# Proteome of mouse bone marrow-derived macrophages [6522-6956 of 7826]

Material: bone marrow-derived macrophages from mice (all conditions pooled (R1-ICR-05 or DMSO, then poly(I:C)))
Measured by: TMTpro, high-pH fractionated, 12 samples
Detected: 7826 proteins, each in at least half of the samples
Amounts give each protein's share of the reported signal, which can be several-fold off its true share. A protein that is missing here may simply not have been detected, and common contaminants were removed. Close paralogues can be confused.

Fbxo45 – F-box/SPRY domain-containing protein 1	13 ppm
Rhbdd2 – Rhomboid domain-containing protein 2	13 ppm
Trim11 – E3 ubiquitin-protein ligase TRIM11	13 ppm
Gas2l3 – GAS2-like protein 3	13 ppm
Tmem161b – Transmembrane protein 161B	13 ppm
Poll – DNA polymerase lambda	13 ppm
Gja1 – Gap junction alpha-1 protein	13 ppm
Wdr20 – WD repeat-containing protein 20	13 ppm
Svip – Small VCP/p97-interacting protein	13 ppm
Malsu1 – Mitochondrial assembly of ribosomal large subunit protein 1	13 ppm
Gtpbp2 – GTP-binding protein 2	13 ppm
Actn3 – Alpha-actinin-3	13 ppm
Irak2 – Interleukin-1 receptor-associated kinase-like 2	13 ppm
Lats1 – Serine/threonine-protein kinase LATS1	13 ppm
Entpd6 – Ectonucleoside triphosphate diphosphohydrolase 6	13 ppm
Smurf2 – E3 ubiquitin-protein ligase SMURF2	13 ppm
Trmu – Mitochondrial tRNA-specific 2-thiouridylase 1	13 ppm
Mrpl23 – Large ribosomal subunit protein uL23m	13 ppm
Cbx4 – E3 SUMO-protein ligase CBX4	13 ppm
Plxdc1 – Plexin domain-containing protein 1	13 ppm
Dst – Dystonin	13 ppm
Stil – SCL-interrupting locus protein homolog	13 ppm
Pex39 – Peroxisomal biogenesis factor 39	13 ppm
Rpusd3 – Mitochondrial mRNA pseudouridine synthase Rpusd3	13 ppm
Eno2 – Gamma-enolase	13 ppm
Trerf1 – Transcriptional-regulating factor 1	13 ppm
Cenpo – Centromere protein O	13 ppm
Rab39a – Ras-related protein Rab-39A	13 ppm
Znf652 – Zinc finger protein 652	13 ppm
Tmem97 – Sigma intracellular receptor 2	13 ppm
Prr14 – Proline-rich protein 14	13 ppm
Chdh – Choline dehydrogenase, mitochondrial	13 ppm
Zfand1 – AN1-type zinc finger protein 1	13 ppm
Tomm22 – Mitochondrial import receptor subunit TOM22 homolog	13 ppm
Mark4 – MAP/microtubule affinity-regulating kinase 4	13 ppm
Tmem222 – Transmembrane protein 222	13 ppm
Tubb1 – Tubulin beta-1 chain	13 ppm
Fbxw8 – F-box/WD repeat-containing protein 8	13 ppm
Tktl2 – Transketolase-like protein 2	13 ppm
Ebpl – Emopamil-binding protein-like	13 ppm
Ubl3 – Ubiquitin-like protein 3	13 ppm
Prorp – Mitochondrial ribonuclease P catalytic subunit	13 ppm
Nfyc – Nuclear transcription factor Y subunit gamma	13 ppm
Slc25a15 – Mitochondrial ornithine transporter 1	13 ppm
Ddx59 – Probable ATP-dependent RNA helicase DDX59	13 ppm
Med10 – Mediator of RNA polymerase II transcription subunit 10	13 ppm
Mrpl35 – Large ribosomal subunit protein bL35m	13 ppm
Slc9a8 – Sodium/hydrogen exchanger 8	13 ppm
Marchf7 – E3 ubiquitin-protein ligase MARCHF7	13 ppm
Sys1 – Protein SYS1 homolog	13 ppm
Med18 – Mediator of RNA polymerase II transcription subunit 18	13 ppm
Mrpl34 – Large ribosomal subunit protein bL34m	13 ppm
Snx24 – Sorting nexin-24	13 ppm
Tle5 – TLE family member 5	13 ppm
Tepsin – AP-4 complex accessory subunit Tepsin	13 ppm
Edrf1 – Erythroid differentiation-related factor 1	13 ppm
Tti2 – TELO2-interacting protein 2	13 ppm
Wdr73 – Integrator complex assembly factor WDR73	13 ppm
Neil1 – Endonuclease 8-like 1	13 ppm
Mfsd6 – Major facilitator superfamily domain-containing protein 6	13 ppm
Slamf7 – SLAM family member 7	13 ppm
Dpagt1 – UDP-N-acetylglucosamine--dolichyl-phosphate N-acetylglucosaminephosphotransferase	13 ppm
Cln3 – Battenin	13 ppm
B4gat1 – Beta-1,4-glucuronyltransferase 1	13 ppm
Aasdhppt – L-aminoadipate-semialdehyde dehydrogenase-phosphopantetheinyl transferase	13 ppm
Tmcc3 – Transmembrane and coiled-coil domain protein 3	13 ppm
Mafk – Transcription factor MafK	13 ppm
Ubn2 – Ubinuclein-2	13 ppm
Cdkn2d – Cyclin-dependent kinase 4 inhibitor D	13 ppm
Ankrd46 – Ankyrin repeat domain-containing protein 46	13 ppm
Pus3 – tRNA pseudouridine(38/39) synthase	13 ppm
Cyth2 – Cytohesin-2	13 ppm
Oplah – 5-oxoprolinase	13 ppm
Tasor2 – Protein TASOR 2	13 ppm
Ube2w – Ubiquitin-conjugating enzyme E2 W	13 ppm
Smdt1 – Essential MCU regulator, mitochondrial	13 ppm
Mettl25 – Probable methyltransferase-like protein 25	13 ppm
P3h3 – Prolyl 3-hydroxylase 3	12 ppm
Pwwp3a – PWWP domain-containing DNA repair factor 3A	12 ppm
Znf24 – Zinc finger protein 24	12 ppm
Tmc6 – Transmembrane channel-like protein 6	12 ppm
Pcmtd2 – Protein-L-isoaspartate O-methyltransferase domain-containing protein 2	12 ppm
Bhlhe41 – Class E basic helix-loop-helix protein 41	12 ppm
Nktr – NK-tumor recognition protein	12 ppm
Ift172 – Intraflagellar transport protein 172 homolog	12 ppm
Rnf5 – E3 ubiquitin-protein ligase RNF5	12 ppm
Myo19 – Unconventional myosin-XIX	12 ppm
Rnpc3 – RNA-binding region-containing protein 3	12 ppm
Tdp1 – Tyrosyl-DNA phosphodiesterase 1	12 ppm
Mul1 – Mitochondrial ubiquitin ligase activator of NFKB 1	12 ppm
Znf22 – Zinc finger protein 22	12 ppm
Afap1l1 – Actin filament-associated protein 1-like 1	12 ppm
Irak1 – Interleukin-1 receptor-associated kinase 1	12 ppm
Jagn1 – Protein jagunal homolog 1	12 ppm
Herpud2 – Homocysteine-responsive endoplasmic reticulum-resident ubiquitin-like domain member 2 protein	12 ppm
Sfi1 – Protein SFI1 homolog	12 ppm
Cep83 – Centrosomal protein of 83 kDa	12 ppm
Btbd10 – BTB/POZ domain-containing protein 10	12 ppm
Inhca – Inhibitor of carbonic anhydrase	12 ppm
Ogfod2 – 2-oxoglutarate and iron-dependent oxygenase domain-containing protein 2	12 ppm
Rbfa – Putative ribosome-binding factor A, mitochondrial	12 ppm
Cenpu – Centromere protein U	12 ppm
Glb1l – Beta-galactosidase-1-like protein	12 ppm
Sclt1 – Sodium channel and clathrin linker 1	12 ppm
Gstcd – Glutathione S-transferase C-terminal domain-containing protein	12 ppm
Fhip2b – FHF complex subunit HOOK-interacting protein 2B	12 ppm
Mme – Neprilysin	12 ppm
Jun – Transcription factor Jun	12 ppm
Pdgfra – Platelet-derived growth factor receptor alpha	12 ppm
Phlpp1 – PH domain leucine-rich repeat-containing protein phosphatase 1	12 ppm
Bscl2 – Seipin	12 ppm
Togaram1 – TOG array regulator of axonemal microtubules protein 1	12 ppm
Dmd – Dystrophin	12 ppm
Tmco6 – Transmembrane and coiled-coil domain-containing protein 6	12 ppm
Polg – DNA polymerase subunit gamma-1	12 ppm
Pms2 – Mismatch repair endonuclease PMS2	12 ppm
Rbp1 – Retinol-binding protein 1	12 ppm
Fbxo5 – F-box only protein 5	12 ppm
Mtrf1l – Peptide chain release factor 1-like, mitochondrial	12 ppm
Rnf6 – E3 ubiquitin-protein ligase RNF6	12 ppm
Zcchc9 – Zinc finger CCHC domain-containing protein 9	12 ppm
Lyrm1 – LYR motif-containing protein 1	12 ppm
Loxl1 – Lysyl oxidase homolog 1	12 ppm
Map4k5 – Mitogen-activated protein kinase kinase kinase kinase 5	12 ppm
Skp2 – S-phase kinase-associated protein 2	12 ppm
Lrrc75a – Leucine-rich repeat-containing protein 75A	12 ppm
Sik2 – Serine/threonine-protein kinase SIK2	12 ppm
Znf574 – Zinc finger protein 574	12 ppm
Znf865 – Zinc finger protein 865	12 ppm
Sfrp4 – Secreted frizzled-related sequence protein 4	12 ppm
Tex30 – Testis-expressed protein 30	12 ppm
Calcrl – Calcitonin gene-related peptide type 1 receptor	12 ppm
Snx11 – Sorting nexin-11	12 ppm
Il3ra – Interleukin-3 receptor subunit alpha	12 ppm
Znf385a – Zinc finger protein 385A	12 ppm
Trip6 – Thyroid receptor-interacting protein 6	12 ppm
Fbh1 – F-box DNA helicase 1	12 ppm
Eng – Endoglin	12 ppm
Cep57 – Centrosomal protein of 57 kDa	12 ppm
Llgl2 – LLGL scribble cell polarity complex component 2	12 ppm
Orai1 – Calcium release-activated calcium channel protein 1	12 ppm
Chka – Choline kinase alpha	12 ppm
Mtif3 – Translation initiation factor IF-3, mitochondrial	12 ppm
Rnf126 – E3 ubiquitin-protein ligase RNF126	12 ppm
Traf1 – TNF receptor-associated factor 1	12 ppm
Cox19 – Cytochrome c oxidase assembly protein COX19	12 ppm
Shprh – E3 ubiquitin-protein ligase SHPRH	12 ppm
Slx9 – Ribosome biogenesis protein SLX9 homolog	12 ppm
Rad51ap1 – RAD51-associated protein 1	12 ppm
Gstt3 – Glutathione S-transferase theta-3	12 ppm
Tpst1 – Protein-tyrosine sulfotransferase 1	12 ppm
Aff4 – AF4/FMR2 family member 4	12 ppm
Jdp2 – Jun dimerization protein 2	12 ppm
Tstd3 – Thiosulfate sulfurtransferase/rhodanese-like domain-containing protein 3	12 ppm
Dalrd3 – DALR anticodon-binding domain-containing protein 3	12 ppm
Abraxas1 – BRCA1-A complex subunit Abraxas 1	12 ppm
Uqcc5 – Ubiquinol-cytochrome c reductase complex assembly factor 5	12 ppm
Rnpepl1 – Aminopeptidase RNPEPL1	12 ppm
Smtn – Smoothelin	12 ppm
Pcgf5 – Polycomb group RING finger protein 5	12 ppm
Taf10 – Transcription initiation factor TFIID subunit 10	12 ppm
FRRS1 – Ferric-chelate reductase 1	12 ppm
Slc25a25 – Mitochondrial adenyl nucleotide antiporter SLC25A25	12 ppm
Zfand5 – AN1-type zinc finger protein 5	12 ppm
H3c1 – Histone H3.1	12 ppm
Deptor – DEP domain-containing mTOR-interacting protein	12 ppm
Slc35c1 – GDP-fucose transporter 1	12 ppm
Numbl – Numb-like protein	12 ppm
Gpbp1 – Vasculin	12 ppm
Neurl4 – Neuralized-like protein 4	12 ppm
Alg8 – Dolichyl pyrophosphate Glc1Man9GlcNAc2 alpha-1,3-glucosyltransferase	12 ppm
Ptges3l – Putative protein PTGES3L	12 ppm
Twsg1 – Twisted gastrulation protein homolog 1	12 ppm
Zc3h3 – Zinc finger CCCH domain-containing protein 3	12 ppm
Cd40 – Tumor necrosis factor receptor superfamily member 5	12 ppm
Cyp27a1 – Sterol 26-hydroxylase, mitochondrial	12 ppm
Ctsk – Cathepsin K	12 ppm
Tgif1 – Homeobox protein TGIF1	12 ppm
Fsaf1 – 40S small subunit processome assembly factor 1	12 ppm
Nol7 – U3 small nucleolar RNA-associated protein NOL7	12 ppm
Rrm2b – Ribonucleoside-diphosphate reductase subunit M2 B	12 ppm
Cp – Ceruloplasmin	12 ppm
Psmc3ip – Homologous-pairing protein 2 homolog	12 ppm
Lsm11 – U7 snRNA-associated Sm-like protein LSm11	12 ppm
Syngr2 – Synaptogyrin-2	12 ppm
Tnrc6c – Trinucleotide repeat-containing gene 6C protein	12 ppm
Cpeb2 – Cytoplasmic polyadenylation element-binding protein 2	12 ppm
Tmem177 – Transmembrane protein 177	11 ppm
Dtx3 – Probable E3 ubiquitin-protein ligase DTX3	11 ppm
Ptrh1 – Probable peptidyl-tRNA hydrolase	11 ppm
Plekhb2 – Pleckstrin homology domain-containing family B member 2	11 ppm
Slc7a6 – Y+L amino acid transporter 2	11 ppm
Ccndbp1 – Cyclin-D1-binding protein 1	11 ppm
Hebp2 – Heme-binding protein 2	11 ppm
Ppfia3 – Liprin-alpha-3	11 ppm
Rap2a – Ras-related protein Rap-2a	11 ppm
Zmat5 – Zinc finger matrin-type protein 5	11 ppm
Dhrsx – Polyprenol dehydrogenase	11 ppm
Plpp5 – Phospholipid phosphatase 5	11 ppm
Leng1 – Leukocyte receptor cluster member 1 homolog	11 ppm
Rrad – GTP-binding protein RAD	11 ppm
Asah2 – Neutral ceramidase	11 ppm
Rbmx2 – RNA-binding motif protein, X-linked 2	11 ppm
Ern1 – Serine/threonine-protein kinase/endoribonuclease IRE1	11 ppm
Dgat1 – Diacylglycerol O-acyltransferase 1	11 ppm
Mef2d – Myocyte-specific enhancer factor 2D	11 ppm
Chtf8 – Chromosome transmission fidelity protein 8 homolog	11 ppm
Usb1 – U6 snRNA phosphodiesterase 1	11 ppm
Bnip3l – BCL2/adenovirus E1B 19 kDa protein-interacting protein 3-like	11 ppm
Ppp1r14b – Protein phosphatase 1 regulatory subunit 14B	11 ppm
Gngt2 – Guanine nucleotide-binding protein G(I)/G(S)/G(O) subunit gamma-T2	11 ppm
Spns1 – Protein spinster homolog 1	11 ppm
Pank1 – Pantothenate kinase 1	11 ppm
Aktip – AKT-interacting protein	11 ppm
Itfg2 – KICSTOR complex protein ITFG2	11 ppm
Pet117 – Protein PET117 homolog, mitochondrial	11 ppm
Kctd21 – BTB/POZ domain-containing protein KCTD21	11 ppm
Snx19 – Sorting nexin-19	11 ppm
Gtpbp8 – GTP-binding protein 8	11 ppm
Mus81 – Structure-specific endonuclease subunit MUS81	11 ppm
Sephs2 – Selenide, water dikinase 2	11 ppm
H2-Eb1 – H-2 class II histocompatibility antigen, E-B beta chain	11 ppm
L3mbtl3 – Lethal(3)malignant brain tumor-like protein 3	11 ppm
Bicral – BRD4-interacting chromatin-remodeling complex-associated protein-like	11 ppm
Kdelr3 – ER lumen protein-retaining receptor 3	11 ppm
Dcp1b – mRNA-decapping enzyme 1B	11 ppm
Fhip1b – FHF complex subunit HOOK-interacting protein 1B	11 ppm
Rogdi – Protein rogdi homolog	11 ppm
Ankrd16 – Ankyrin repeat domain-containing protein 16	11 ppm
Gsap – Gamma-secretase-activating protein	11 ppm
Adipor2 – Adiponectin receptor protein 2	11 ppm
Ccne2 – G1/S-specific cyclin-E2	11 ppm
Cramp1 – Protein cramped-like	11 ppm
Gemin6 – Gem-associated protein 6	11 ppm
Mpg – DNA-3-methyladenine glycosylase	11 ppm
Limk2 – LIM domain kinase 2	11 ppm
Papolg – Poly(A) polymerase gamma	11 ppm
Orai2 – Protein orai-2	11 ppm
Pcolce – Procollagen C-endopeptidase enhancer 1	11 ppm
Hspbap1 – HSPB1-associated protein 1	11 ppm
Timm21 – Mitochondrial import inner membrane translocase subunit Tim21	11 ppm
Znf511 – Zinc finger protein 511	11 ppm
Lpin2 – Phosphatidate phosphatase LPIN2	11 ppm
Cradd – Death domain-containing protein CRADD	11 ppm
Wdr19 – WD repeat-containing protein 19	11 ppm
Cenpq – Centromere protein Q	11 ppm
Mblac1 – Metallo-beta-lactamase domain-containing protein 1	11 ppm
Tyw5 – tRNA wybutosine-synthesizing protein 5	11 ppm
Zbed6 – Zinc finger BED domain-containing protein 6	11 ppm
Tubb3 – Tubulin beta-3 chain	11 ppm
C2cd3 – C2 domain-containing protein 3	11 ppm
Dnajc15 – DnaJ homolog subfamily C member 15	11 ppm
C1galt1 – Glycoprotein-N-acetylgalactosamine 3-beta-galactosyltransferase 1	11 ppm
Znf668 – Zinc finger protein 668	11 ppm
Clk4 – Dual specificity protein kinase CLK4	11 ppm
Firrm – FIGNL1-interacting regulator of recombination and mitosis	11 ppm
Pigh – Phosphatidylinositol N-acetylglucosaminyltransferase subunit H	11 ppm
Pld2 – Phospholipase D2	11 ppm
Cyp4f14 – Leukotriene-B4 omega-hydroxylase 3	11 ppm
Trim27 – Zinc finger protein RFP	11 ppm
Rab37 – Ras-related protein Rab-37	11 ppm
Dhx34 – Probable ATP-dependent RNA helicase DHX34	11 ppm
Rilpl1 – RILP-like protein 1	11 ppm
L1cam – Neural cell adhesion molecule L1	11 ppm
St3gal5 – Lactosylceramide alpha-2,3-sialyltransferase	11 ppm
Ift25 – Intraflagellar transport protein 25 homolog	11 ppm
Bbc3 – Bcl-2-binding component 3	11 ppm
Fam120c – Constitutive coactivator of PPAR-gamma-like protein 2	11 ppm
Casp4 – Caspase-4	11 ppm
Dnajb5 – DnaJ homolog subfamily B member 5	11 ppm
Apba1 – Amyloid-beta A4 precursor protein-binding family A member 1	11 ppm
Q9CRC3 – UPF0235 protein C15orf40 homolog	11 ppm
Derl2 – Derlin-2	11 ppm
Mettl6 – tRNA N(3)-cytidine methyltransferase METTL6	11 ppm
Cd300lb – CMRF35-like molecule 7	11 ppm
Kif17 – Kinesin-like protein KIF17	11 ppm
Slc28a2 – Sodium/nucleoside cotransporter 2	11 ppm
Slc20a2 – Sodium-dependent phosphate transporter 2	11 ppm
Rnf11 – RING finger protein 11	11 ppm
Fam110a – Protein FAM110A	11 ppm
Asf1a – Histone chaperone ASF1A	11 ppm
Tubb2b – Tubulin beta-2B chain	11 ppm
Tusc1 – Tumor suppressor candidate gene 1 protein homolog	11 ppm
Mr1 – Major histocompatibility complex class I-related protein 1	11 ppm
Apex2 – DNA-(apurinic or apyrimidinic site) endonuclease 2	11 ppm
Amd1 – S-adenosylmethionine decarboxylase proenzyme 1	11 ppm
Pdk2 – [Pyruvate dehydrogenase (acetyl-transferring)] kinase isozyme 2, mitochondrial	11 ppm
R3hdm4 – R3H domain-containing protein 4	11 ppm
Ube2g1 – Ubiquitin-conjugating enzyme E2 G1	11 ppm
Sntb1 – Beta-1-syntrophin	11 ppm
Med13l – Mediator of RNA polymerase II transcription subunit 13-like	11 ppm
Rhbdd1 – Rhomboid-related protein 4	11 ppm
Sdhc – Succinate dehydrogenase cytochrome b560 subunit, mitochondrial	11 ppm
Phf12 – PHD finger protein 12	11 ppm
C1galt1c1 – C1GALT1-specific chaperone 1	11 ppm
Uqcc4 – Ubiquinol-cytochrome c reductase complex assembly factor 4	11 ppm
Znf513 – Zinc finger protein 513	11 ppm
St6galnac4 – Alpha-N-acetyl-neuraminyl-2,3-beta-galactosyl-1,3-N-acetyl-galactosaminide alpha-2,6-sialyltransferase	11 ppm
Aff1 – AF4/FMR2 family member 1	11 ppm
Tmem176b – Transmembrane protein 176B	11 ppm
Alg14 – UDP-N-acetylglucosamine transferase subunit ALG14	11 ppm
Alox12 – Polyunsaturated fatty acid lipoxygenase ALOX12	11 ppm
Fchsd2 – F-BAR and double SH3 domains protein 2	11 ppm
Vhl – von Hippel-Lindau disease tumor suppressor	10 ppm
Tmem67 – Meckelin	10 ppm
Nek1 – Serine/threonine-protein kinase Nek1	10 ppm
Chd9 – Chromodomain-helicase-DNA-binding protein 9	10 ppm
Sh3bp5l – SH3 domain-binding protein 5-like	10 ppm
Dus1l – tRNA-dihydrouridine(16/17) synthase [NAD(P)(+)]-like	10 ppm
Grpel2 – GrpE protein homolog 2, mitochondrial	10 ppm
Tmem39b – Transmembrane protein 39B	10 ppm
Csnk1g2 – Casein kinase I isoform gamma-2	10 ppm
Hdac9 – Histone deacetylase 9	10 ppm
Dnajb2 – DnaJ homolog subfamily B member 2	10 ppm
Aurkaip1 – Small ribosomal subunit protein mS38	10 ppm
Mtus1 – Microtubule-associated tumor suppressor 1 homolog	10 ppm
Trim35 – E3 ubiquitin-protein ligase TRIM35	10 ppm
Tsc22d1 – TSC22 domain family protein 1	10 ppm
Epx – Eosinophil peroxidase	10 ppm
R3hcc1 – R3H and coiled-coil domain-containing protein 1	10 ppm
Gpc1 – Glypican-1	10 ppm
Pex26 – Peroxisome assembly protein 26	10 ppm
Gpn3 – GPN-loop GTPase 3	10 ppm
Il7r – Interleukin-7 receptor subunit alpha	10 ppm
Rnaseh1 – Ribonuclease H1	10 ppm
Sh3bp4 – SH3 domain-binding protein 4	10 ppm
Znf32 – Zinc finger protein 32	10 ppm
Crtc1 – CREB-regulated transcription coactivator 1	10 ppm
Nod1 – Nucleotide-binding oligomerization domain-containing protein 1	10 ppm
Gpc6 – Glypican-6	10 ppm
Ndufaf8 – NADH dehydrogenase [ubiquinone] 1 alpha subcomplex assembly factor 8	10 ppm
Snrk – SNF-related serine/threonine-protein kinase	10 ppm
Tmem230 – Transmembrane protein 230	10 ppm
Zfp646 – Zinc finger protein 646	10 ppm
Rabl2 – Rab-like protein 2A	10 ppm
Phldb1 – Pleckstrin homology-like domain family B member 1	10 ppm
Tesk1 – Dual specificity testis-specific protein kinase 1	10 ppm
Ska3 – SKA complex subunit 3	10 ppm
Trim23 – E3 ubiquitin-protein ligase TRIM23	10 ppm
Mcoln2 – Mucolipin-2	10 ppm
Tbc1d31 – TBC1 domain family member 31	10 ppm
Tmem94 – Transmembrane protein 94	10 ppm
Mfap3 – Microfibril-associated glycoprotein 3	10 ppm
Selenot – Thioredoxin reductase-like selenoprotein T	10 ppm
Rab4a – Ras-related protein Rab-4A	10 ppm
Whamm – WASP homolog-associated protein with actin, membranes and microtubules	10 ppm
Adck2 – Uncharacterized aarF domain-containing protein kinase 2	10 ppm
Magi3 – Membrane-associated guanylate kinase, WW and PDZ domain-containing protein 3	10 ppm
Oscp1 – Protein OSCP1	10 ppm
Tnfrsf11a – Tumor necrosis factor receptor superfamily member 11A	10 ppm
Cdr2l – Cerebellar degeneration-related protein 2-like	10 ppm
Mmp13 – Collagenase 3	10 ppm
Thumpd2 – U6 snRNA (guanine-N(2))-methyltransferase THUMPD2	10 ppm
Hikeshi – Protein Hikeshi	10 ppm
Ube2e2 – Ubiquitin-conjugating enzyme E2 E2	10 ppm
Rxylt1 – Ribitol-5-phosphate xylosyltransferase 1	10 ppm
Il21r – Interleukin-21 receptor	10 ppm
Senp8 – Sentrin-specific protease 8	10 ppm
Zfhx3 – Zinc finger homeobox protein 3	10 ppm
Cnr2 – Cannabinoid receptor 2	10 ppm
Cutc – Copper homeostasis protein cutC homolog	9.9 ppm
Ctdnep1 – CTD nuclear envelope phosphatase 1	9.9 ppm
Kif18b – Kinesin-like protein KIF18B	9.9 ppm
Tp53 – Cellular tumor antigen p53	9.9 ppm
Stfa3 – Stefin-3	9.9 ppm
Gtf3c6 – General transcription factor 3C polypeptide 6	9.9 ppm
Znf518a – Zinc finger protein 518A	9.9 ppm
Hsf2 – Heat shock factor protein 2	9.9 ppm
Cbfa2t2 – Protein CBFA2T2	9.9 ppm
Airim – AFG2-interacting ribosome maturation factor	9.9 ppm
Fam120b – Constitutive coactivator of peroxisome proliferator-activated receptor gamma	9.9 ppm
Egfr – Epidermal growth factor receptor	9.8 ppm
Cdh2 – Cadherin-2	9.8 ppm
Tmem223 – Transmembrane protein 223	9.8 ppm
Snrnp35 – U11/U12 small nuclear ribonucleoprotein 35 kDa protein	9.8 ppm
Neu3 – Sialidase-3	9.8 ppm
Proser1 – Proline and serine-rich protein 1	9.8 ppm
Xpc – DNA repair protein complementing XP-C cells homolog	9.8 ppm
Tlr6 – Toll-like receptor 6	9.8 ppm
Ndufaf6 – NADH dehydrogenase (ubiquinone) complex I, assembly factor 6	9.8 ppm
Lmo2 – Rhombotin-2	9.7 ppm
Slc35a2 – UDP-galactose translocator	9.7 ppm
Q9CQ90 – Uncharacterized protein C9orf85 homolog	9.7 ppm
Rnf7 – RING-box protein 2	9.7 ppm
H2-Q8 – H-2 class I histocompatibility antigen, Q8 alpha chain	9.7 ppm
Ids – Iduronate 2-sulfatase	9.7 ppm
Cd109 – CD109 antigen	9.7 ppm
Srebf1 – Sterol regulatory element-binding protein 1	9.7 ppm
B1ARW8 – Uncharacterized protein C1orf122 homolog	9.7 ppm
Q5XFZ0 – UPF0711 protein C18orf21 homolog	9.7 ppm
Mapk8ip3 – C-Jun-amino-terminal kinase-interacting protein 3	9.6 ppm
Acyp2 – Acylphosphatase-2	9.6 ppm
Socs6 – Suppressor of cytokine signaling 6	9.6 ppm
Chmp1b2 – Charged multivesicular body protein 1B2	9.6 ppm
Mbtps1 – Membrane-bound transcription factor site-1 protease	9.6 ppm
Mbnl3 – Muscleblind-like protein 3	9.6 ppm
Trnau1ap – tRNA selenocysteine 1-associated protein 1	9.6 ppm
Rnf216 – E3 ubiquitin-protein ligase RNF216	9.6 ppm
Sirt3 – NAD-dependent protein deacetylase sirtuin-3	9.6 ppm
Aamdc – Mth938 domain-containing protein	9.6 ppm
Ggt5 – Glutathione hydrolase 5 proenzyme	9.6 ppm
Pxdn – Peroxidasin homolog	9.6 ppm
Gpatch2l – G patch domain-containing protein 2-like	9.5 ppm
Q91WD4 – UPF0415 protein C7orf25 homolog	9.5 ppm
Trak1 – Trafficking kinesin-binding protein 1	9.5 ppm
Mob3b – MOB kinase activator 3B	9.5 ppm
Sav1 – Protein salvador homolog 1	9.5 ppm
Gpam – Glycerol-3-phosphate acyltransferase 1, mitochondrial	9.5 ppm
Ptbp2 – Polypyrimidine tract-binding protein 2	9.5 ppm
Kctd9 – BTB/POZ domain-containing protein KCTD9	9.5 ppm
Tram2 – Translocating chain-associated membrane protein 2	9.5 ppm
Rgs12 – Regulator of G-protein signaling 12	9.5 ppm
Tpra1 – Transmembrane protein adipocyte-associated 1	9.5 ppm
Itpripl2 – Inositol 1,4,5-trisphosphate receptor-interacting protein-like 2	9.5 ppm
Swi5 – DNA repair protein SWI5 homolog	9.5 ppm
Zfp2 – Zinc finger protein ZFP2	9.5 ppm
Lrrc45 – Leucine-rich repeat-containing protein 45	9.5 ppm
Tspan31 – Tetraspanin-31	9.4 ppm
Atp2b2 – Plasma membrane calcium-transporting ATPase 2	9.4 ppm
Mcm8 – DNA helicase MCM8	9.4 ppm
Sac3d1 – SAC3 domain-containing protein 1	9.4 ppm
Eme1 – Structure-specific endonuclease subunit EME1	9.4 ppm
Jmy – Junction-mediating and -regulatory protein	9.4 ppm
Rassf8 – Ras association domain-containing protein 8	9.4 ppm
Gdpgp1 – GDP-D-glucose phosphorylase 1	9.4 ppm
Anapc10 – Anaphase-promoting complex subunit 10	9.4 ppm
Cmtm6 – CKLF-like MARVEL transmembrane domain-containing protein 6	9.4 ppm
Sirt4 – NAD-dependent protein lipoamidase sirtuin-4, mitochondrial	9.4 ppm
Tsr3 – 18S rRNA aminocarboxypropyltransferase	9.4 ppm
Ddx3y – ATP-dependent RNA helicase DDX3Y	9.3 ppm
Carmil1 – F-actin-uncapping protein LRRC16A	9.3 ppm
P33monox – Putative monooxygenase p33MONOX	9.3 ppm
Tbpl1 – TATA box-binding protein-like 1	9.3 ppm
Mppe1 – Metallophosphoesterase 1	9.3 ppm
Atf1 – Cyclic AMP-dependent transcription factor ATF-1	9.3 ppm